Gut granule LOss (glo-1), Caenorhabditis elegans

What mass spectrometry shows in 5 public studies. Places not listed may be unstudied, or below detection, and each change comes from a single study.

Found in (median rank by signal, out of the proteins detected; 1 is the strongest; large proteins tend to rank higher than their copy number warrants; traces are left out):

* intestine: #1000 of 1800 (1 study)
* whole organism: #3200 of 5300 (1 study)
* young adult: #3400 of 5400 (1 study)

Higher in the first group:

* whole adult C. elegans worms; day 5 vs day 1 of adulthood, wild type: 1.7× (n=4)

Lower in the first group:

* intestine dissected from single adult Caenorhabditis elegans; glo-1(zu391) mutant vs wild type: quantified only in wild type (n=6)
* whole L1 larvae of Caenorhabditis elegans (wild type N2); UV-B (60 mJ/cm2, 6 h) vs mock treatment: 1.6× (n=5)
* whole L1 larvae of Caenorhabditis elegans lin-52(n771) mutants; UV-B (60 mJ/cm2, 6 h) vs mock treatment: 1.7× (n=5)

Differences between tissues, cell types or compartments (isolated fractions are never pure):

* Caenorhabditis elegans; gonad vs intestine, tissue pooled from five worms: quantified only in intestine, 5 worms (n=4)
* Caenorhabditis elegans; gonad vs intestine: quantified only in intestine (n=3)